# A0A6Q8PHG4 – Tripartite motif-containing protein 2 in Homo sapiens

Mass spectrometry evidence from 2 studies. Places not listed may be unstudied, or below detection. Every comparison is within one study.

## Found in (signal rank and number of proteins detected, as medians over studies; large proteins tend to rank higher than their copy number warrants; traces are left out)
• HT-1080 cells — rank 5700 of 8900 (1 study)

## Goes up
• day 12 vs day 0 of neuronal differentiation — H9 human embryonic stem cells differentiating into induced neurons by NGN2 induction — 1.4-fold (n=2)

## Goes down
• day 1 vs day 0 of neuronal differentiation — H9 human embryonic stem cells differentiating into induced neurons by NGN2 induction — 1.6-fold (n=2)
• day 2 vs day 0 of neuronal differentiation — H9 human embryonic stem cells differentiating into induced neurons by NGN2 induction — 1.5-fold (n=2)
• day 4 vs day 0 of neuronal differentiation — H9 human embryonic stem cells differentiating into induced neurons by NGN2 induction — 1.5-fold (n=2)